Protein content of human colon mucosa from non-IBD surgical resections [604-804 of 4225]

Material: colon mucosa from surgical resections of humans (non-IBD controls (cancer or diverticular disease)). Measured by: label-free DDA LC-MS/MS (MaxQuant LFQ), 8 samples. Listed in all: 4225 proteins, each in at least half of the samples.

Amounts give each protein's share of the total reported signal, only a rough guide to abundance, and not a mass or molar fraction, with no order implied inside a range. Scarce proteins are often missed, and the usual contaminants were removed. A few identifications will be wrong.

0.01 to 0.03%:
- A1BG
- AARS1
- ACADS
- ACLY
- ACSF2
- ADD1
- ADH1A
- AGR3
- AK3
- ALDH18A1
- ALDH6A1
- AP2M1
- APCS
- APRT
- ARHGAP1
- ARPC5
- ASAH1
- ASS1
- ATP5MG
- BANF1
- BCAP31
- BGN
- C4BPA
- CCAR2
- CD2AP
- CDC37
- CHCHD3
- CLC
- CLU
- COL18A1
- COX5A
- CPT1A
- CPT2
- CRYAB
- CSE1L
- CTSZ
- DDB1
- DDOST
- DDX3X
- DLAT
- DPP3
- DSP
- DYNLL1
- ECI1
- EEA1
- EEF1B2
- EFTUD2
- EIF2S1
- EIF3B
- EIF3L
- EIF4A2
- ENSP00000230459
- ENSP00000312523
- ENSP00000346046
- ENSP00000358106
- ENSP00000405365
- ENSP00000406016
- ENSP00000430934
- ENSP00000439135
- ENSP00000441056
- ENSP00000445359
- ENSP00000454199
- ENSP00000474435
- EPB41
- ERH
- ERLIN2
- FAM162A
- FARSB
- FBP1
- FERMT2
- FKBP3
- FUS
- G6PD
- GARS1
- GCN1
- GLG1
- GOLGB1
- GOLM1
- GSS
- GSTK1
- HEXB
- HK2
- HNRNPAB
- HRG
- HSD17B11
- HSD17B12
- HSDL2
- IGHV3-74
- ILF2
- ILK
- ITGA1
- KARS1
- KCTD12
- LAMC1
- LAMP1
- LAP3
- LMAN2
- LRBA
- MAOB
- ME2
- MISP
- MYOF
- MZB1
- NAMPT
- NARS1
- NASP
- NDUFS2
- NDUFS3
- NDUFV1
- NHERF1
- NONO
- NUCB1
- OTUB1
- PACSIN2
- PAFAH1B1
- PAICS
- PDHA1
- PDHB
- PFKP
- PLIN3
- PNP
- PPA2
- PRKAR2A
- PRPF8
- PRPH
- PSMA4
- PSMA6
- PSMB8
- PSMC2
- PSMD1
- PSMD11
- PTBP1
- PYCARD
- RAB5C
- RAB7A
- RHOG
- RPL10
- RPL13A
- RPL17
- RPL21
- RPL22
- RPL23
- RPL26
- RPL30
- RPL32
- RPL35A
- RPS14
- RPS25
- RPS27A/UBA52
- RPS27L
- RPS6
- RPS6KA1
- RTCB
- RTN4
- S100A14
- S100A16
- S100A8
- SARS1
- SDHB
- SEC22B
- SEPTIN9
- SERPINB6
- SF3B3
- SH3BGRL
- SLC12A2
- SLC25A24
- SNRNP200
- SNU13
- SNX2
- SORBS1
- SORBS2
- SRSF3
- SRSF7
- SSB
- SULT1B1
- SYNCRIP
- TBCA
- TES
- TFF3
- TGFBI
- TM9SF2
- TMED10
- TMED9
- TMPO
- TMT1A
- TOMM70
- TPP2
- TPR
- TRIM25
- TTC38
- TUBA1B
- TUBB2A
- TXNL1
- TYMP
- UBE2N
- USP7
- UTRN
- VAPA
- VDAC3
- VTN
- YARS1